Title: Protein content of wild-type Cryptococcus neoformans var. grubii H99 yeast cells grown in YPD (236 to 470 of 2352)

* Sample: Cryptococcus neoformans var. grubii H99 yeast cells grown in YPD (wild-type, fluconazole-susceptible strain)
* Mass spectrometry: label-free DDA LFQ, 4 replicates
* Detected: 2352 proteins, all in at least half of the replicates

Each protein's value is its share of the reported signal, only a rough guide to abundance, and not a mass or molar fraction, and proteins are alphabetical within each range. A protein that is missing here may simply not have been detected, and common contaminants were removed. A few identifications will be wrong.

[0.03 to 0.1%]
Bifunctional purine biosynthetic protein ADE5,7 (ADE57); Alanine--tRNA ligase (ALA1); Cytochrome c peroxidase, mitochondrial (CCP1); Clustered mitochondria protein homolog (CLU1); Prohibitin (CNAG_00006); Mitochondrial import inner membrane translocase subunit TIM9 (CNAG_00019); Fructose-1,6-bisphosphatase I (CNAG_00057); T-complex protein 1 subunit epsilon (CNAG_00058); Protein disulfide-isomerase (CNAG_00072); Uncharacterized protein (CNAG_00091); Elongation factor 3 (CNAG_00104); Glycerol-3-phosphate dehydrogenase (CNAG_00121); GST N-terminal domain-containing protein (CNAG_00139); Phosphoribosylaminoimidazolesuccinocarboxamide synthase (CNAG_00143); Pre-mRNA-processing-splicing factor 8 (CNAG_00147).
Glutamate carboxypeptidase (CNAG_00176); Large subunit ribosomal protein L30e (CNAG_00232); Isoleucine-tRNA ligase (CNAG_00238); Translation initiation factor 4G (CNAG_00386); Translation initiation factor 4G (CNAG_00402); T-complex protein 1 subunit beta (CNAG_00447); 3-isopropylmalate dehydrogenase (CNAG_00450); Glutamine synthetase (CNAG_00457); Eukaryotic translation initiation factor 3 subunit M (CNAG_00509); Dynamin GTPase (CNAG_00565); Saccharopepsin (CNAG_00581); Profilin (CNAG_00584); Tryptophan synthase (CNAG_00649); ATP-dependent RNA helicase SUB2 (CNAG_00741); Succinate--CoA ligase (CNAG_00747).
ATP-binding cassette, sub-family E, member 1 (CNAG_00754); D-3-phosphoglycerate dehydrogenase (CNAG_00774); Acetyl-coenzyme A synthetase (CNAG_00797); ATPase inhibitor, mitochondrial (CNAG_00806); Myosin regulatory light chain cdc4 (CNAG_00808); ATP-dependent RNA helicase ded1 (CNAG_00809); 40S ribosomal protein S30 (CNAG_00819); E3 ubiquitin ligase complex SCF subunit sconC (CNAG_00829); DUF6987 domain-containing protein (CNAG_00848); NAD-specific glutamate dehydrogenase (CNAG_00879); F-type H+-transporting ATPase subunit epsilon (CNAG_00894); NADH dehydrogenase (Ubiquinone) 1 alpha subcomplex 9 (CNAG_00978); Glucose and ribitol dehydrogenase (CNAG_00984); Importin subunit beta-1 (CNAG_00988); Glutaredoxin (CNAG_01005).
Eukaryotic translation initiation factor 2 subunit gamma (CNAG_01018); Uncharacterized protein (CNAG_01052); RRM domain-containing protein (CNAG_01060); FK506-binding protein (CNAG_01148); H/ACA ribonucleoprotein complex subunit 4 (CNAG_01168); Small subunit ribosomal protein S27Ae (CNAG_01181); Cytoplasmic protein (CNAG_01182); Homoisocitrate dehydrogenase (CNAG_01264); W2 domain-containing protein (CNAG_01270); Cellular nucleic acid-binding protein (CNAG_01273); Coatomer subunit gamma (CNAG_01274); NADH dehydrogenase [ubiquinone] flavoprotein 1, mitochondrial (CNAG_01287); Methionine-tRNA ligase (CNAG_01305); Small subunit ribosomal protein S24e (CNAG_01332); Ribose-5-phosphate isomerase (CNAG_01395).
Phospho-2-dehydro-3-deoxyheptonate aldolase (CNAG_01400); Serine-tRNA ligase (CNAG_01435); 6-phosphogluconate dehydrogenase NADP-binding domain-containing protein (CNAG_01492); Histidyl-tRNA synthetase (CNAG_01544); T-complex protein 1 subunit alpha (CNAG_01568); Dynamin GTPase (CNAG_01655); Mitochondrial outer membrane 72K protein (CNAG_01682); Pre-mRNA-processing factor 19 (CNAG_01733); Glycerol-3-phosphate dehydrogenase (CNAG_01745); Mannose-1-phosphate guanyltransferase (CNAG_01813); Small subunit ribosomal protein S22-A (CNAG_01951); Sulfide:quinone oxidoreductase (CNAG_01981); Nucleosome assembly protein 1-like 1 (CNAG_02091); Ribonucleoside-diphosphate reductase (CNAG_02208); Nucleolar protein 56 (CNAG_02209).
Copper chaperone (CNAG_02292); Lupus La protein (CNAG_02301); Cytochrome b-c1 complex subunit Rieske, mitochondrial (CNAG_02315); DUF89 domain-containing protein (CNAG_02335); Cellular nucleic acid-binding protein (CNAG_02338); Aldose reductase (CNAG_02722); Cytoplasmic protein (CNAG_02726); T-complex protein 1 subunit theta (CNAG_02736); Endoplasmic reticulum protein (CNAG_02753); 40S ribosomal protein S12 (CNAG_02754); F-type H-transporting ATPase subunit G (CNAG_02762); Phenylalanine-tRNA ligase, beta subunit (CNAG_02763); Pumilio-family RNA binding protein, variant (CNAG_02810); Glycerol-3-phosphate dehydrogenase (CNAG_02814); GTP-binding protein ypt2 (CNAG_02817).
Adenylosuccinate synthetase (CNAG_02858); F-type H-transporting ATPase subunit F (CNAG_02916); Mitochondrial carrier (CNAG_02917); Acetyl-CoA C-acetyltransferase (CNAG_02918); D-arabinitol 2-dehydrogenase (CNAG_02925); Peptide chain release factor 1 (CNAG_02948); Ribosomal protein L37 (CNAG_03015); Transketolase (CNAG_03040); Ubiquitin-like domain-containing protein (CNAG_03049); CsbD-like domain-containing protein (CNAG_03058); Uncharacterized protein (CNAG_03142); Sulfite reductase (NADPH) flavoprotein alpha-component (CNAG_03168); Succinate dehydrogenase [ubiquinone] iron-sulfur subunit, mitochondrial (CNAG_03226); THO complex subunit 4 (CNAG_03249); ADP-ribosylation factor (CNAG_03251).
Malate dehydrogenase, NAD-dependent (CNAG_03266); Adenylosuccinate lyase (CNAG_03270); Coatomer subunit beta (CNAG_03299); GTP-binding protein rhoA (CNAG_03315); Mannose-1-phosphate guanylyltransferase (CNAG_03320); ATP-dependent Clp protease ATP-binding subunit ClpB (CNAG_03347); Succinate--CoA ligase (CNAG_03375); Arginine-tRNA ligase (CNAG_03457); T-complex protein 1 subunit delta (CNAG_03459); Uncharacterized protein (CNAG_03553); L-aminoadipate-semialdehyde dehydrogenase (CNAG_03588); 2-oxoglutarate dehydrogenase E2 component (Dihydrolipoamide succinyltransferase) (CNAG_03596); Translation initiation factor aIF-2 (CNAG_03606); Peptidyl-prolyl cis-trans isomerase (CNAG_03627); Eukaryotic translation initiation factor 3 subunit D (CNAG_03641).
Uncharacterized protein (CNAG_03677); Pentafunctional AROM polypeptide (CNAG_03701); Uncharacterized protein (CNAG_03705); Large subunit ribosomal protein L27Ae (CNAG_03747); Large subunit ribosomal protein L19 (CNAG_03748); DNA binding protein Ncp1 (CNAG_03771); Small COPII coat GTPase (CNAG_03853); Protein arginine N-methyltransferase 1, variant (CNAG_03863); Isocitrate dehydrogenase (CNAG_03920); NAD(P)H:quinone oxidoreductase, type IV (CNAG_03948); Uncharacterized protein (CNAG_03959); Aminopeptidase 2 (CNAG_04009); Coatomer subunit beta (CNAG_04074); Lysine--tRNA ligase (CNAG_04179); Phosphoribosylformylglycinamidine synthase (CNAG_04192).
Voltage-gated potassium channel protein beta-2 subunit (CNAG_04209); T-complex protein 1 subunit zeta (CNAG_04304); Vacuolar proton pump subunit B (CNAG_04439); DLH domain-containing protein (CNAG_04443); Clathrin light chain (CNAG_04499); Nucleoside-diphosphate kinase (CNAG_04577); Poly(RC)-binding protein 2/3/4 (CNAG_04584); Tryptophan-tRNA ligase (CNAG_04604); Pyruvate decarboxylase (CNAG_04659); ATP-dependent 6-phosphofructokinase (CNAG_04676); Cytoplasmic protein (CNAG_04698); Fimbrin (CNAG_04738); Homoserine dehydrogenase (CNAG_04776); Phenylalanine-tRNA ligase, alpha subunit (CNAG_04800); Protein transporter SEC31 (CNAG_04803).
Zuotin (CNAG_04976); RNP domain-containing protein (CNAG_05013); Cysteine synthase (CNAG_05028); NADH-ubiquinone oxidoreductase subunit 8 (CNAG_05041); Pyruvate dehydrogenase E1 component subunit beta (CNAG_05059); Ubiquinol-cytochrome c reductase subunit 10 (CNAG_05069); Eukaryotic translation initiation factor 3 subunit L (CNAG_05105); CBS and PB1 domain-containing protein (CNAG_05109); HMG box domain-containing protein (CNAG_05131); Cytochrome c oxidase subunit 5b (CNAG_05132); Cation-transporting ATPase (CNAG_05136); Carbonic anhydrase (CNAG_05144); Uncharacterized protein (CNAG_05167); Glutamate decarboxylase (CNAG_05260); Alpha,alpha-trehalose-phosphate synthase (UDP-forming) (CNAG_05292).
Coronin (CNAG_05301); ADP-ribosylation factor GTPase-activating protein 2/3 (CNAG_05314); Phosphomannomutase (CNAG_05351); Eukaryotic translation initiation factor 2A (CNAG_05366); Phosphoserine transaminase (CNAG_05398); Asparagine synthase (Glutamine-hydrolyzing) (CNAG_05425); NADH dehydrogenase (Ubiquinone) 1 alpha subcomplex 2 (CNAG_05434); Proteasome subunit alpha type (CNAG_05475); Phosphotransferase (CNAG_05480); 2-isopropylmalate synthase (CNAG_05496); Dihydroxy-acid dehydratase (CNAG_05497); Aldose reductase (CNAG_05521); Cytochrome b5 (CNAG_05554); 60S ribosomal protein L38 (CNAG_05556); Chorismate synthase (CNAG_05623).
NADH-ubiquinone oxidoreductase 49 kDa subunit, mitochondrial (CNAG_05631); Ubiquitin carboxyl-terminal hydrolase 7, variant (CNAG_05650); Uncharacterized protein (CNAG_05683); Actin lateral binding protein (CNAG_05701); Large subunit ribosomal protein L33-b (CNAG_05800); Methionine-tRNA ligase, beta subunit (CNAG_05827); Cytochrome c oxidase subunit (CNAG_05839); Thioredoxin reductase (CNAG_05847); Importin beta-4 subunit (CNAG_05884); Glycine-tRNA ligase (CNAG_05900); Cytochrome c1, heme protein, mitochondrial (CNAG_05909); Uridylate kinase (CNAG_05935); Nucleolar protein 58 (CNAG_05976); Glutamate-tRNA ligase (CNAG_05978); SBDS domain-containing protein (CNAG_06075).
Aspartate aminotransferase (CNAG_06088); Tricarboxylate carrier (CNAG_06096); Uncharacterized protein (CNAG_06109); Long-chain fatty acid transporter (CNAG_06140); Large subunit ribosomal protein L32e (CNAG_06222); DUF221-domain-containing protein (CNAG_06381); CUE domain-containing protein (CNAG_06475); Adenosine kinase (CNAG_06489); Non-histone chromosomal protein 6 (CNAG_06544); Pre-mRNA-splicing helicase BRR2 (CNAG_06585); Aldehyde dehydrogenase (NAD ) (CNAG_06628); Small subunit ribosomal protein S15 (CNAG_06633); Protein YOP1 (CNAG_06646); Histone H2A (CNAG_06747); Threonine-tRNA ligase (CNAG_06755).
Histidine biosynthesis trifunctional protein (CNAG_06830); Small subunit ribosomal protein S28 (CNAG_06847); rRNA 2-O-methyltransferase fibrillarin (CNAG_06919); Phosphoketolase (CNAG_06923); T-complex protein 1 subunit eta (CNAG_07346); Nucleolin (CNAG_07362); Aspartate-tRNA(Asn) ligase (CNAG_07400); CK1/CK1/CK1-D protein kinase (CNAG_07427); Valine-tRNA ligase (CNAG_07473); Phosphoserine phosphatase (CNAG_07740); Translation initiation factor 2 subunit 1 (CNAG_07778); Isocitrate dehydrogenase, NAD-dependent (CNAG_07851); 26S proteasome regulatory subunit RPN1 (CNAG_07863); Protein phosphatase 2 (Formerly 2A), regulatory subunit A (CNAG_07914); NAD binding dehydrogenase (CNAG_07965).
Probable phosphatase HAD1 (HAD1); Mitogen-activated protein kinase HOG1 (HOG1); Acetolactate synthase, mitochondrial (ILV2); Eukaryotic translation initiation factor 3 subunit E (INT6); Eukaryotic translation initiation factor 3 subunit C (NIP1); Superoxide dismutase [Mn], mitochondrial (SOD2); Threonine synthase (THR4); Eukaryotic translation initiation factor 3 subunit I (TIF34); Eukaryotic translation initiation factor 3 subunit G (TIF35); Trehalose-6-phosphate phosphatase (TPS2).